# Pseudomonas putida S4 domain protein (PP_1191)

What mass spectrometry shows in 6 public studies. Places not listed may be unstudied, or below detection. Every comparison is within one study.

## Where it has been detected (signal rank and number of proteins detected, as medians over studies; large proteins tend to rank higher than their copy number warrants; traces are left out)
cultured cells; no. 1400 of 2100 (6 studies, 1000 to 1500)

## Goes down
CRISPRi PP_0368+PP_0528+PP_0812 vs control strain — Pseudomonas putida KT2440 CRISPRi strains engineered for isoprenol production — 1.7-fold (n=3)
CRISPRi PP_0812+PP_0813+PP_0814 vs control strain — Pseudomonas putida KT2440 CRISPRi strains engineered for isoprenol production — 1.8-fold (n=3)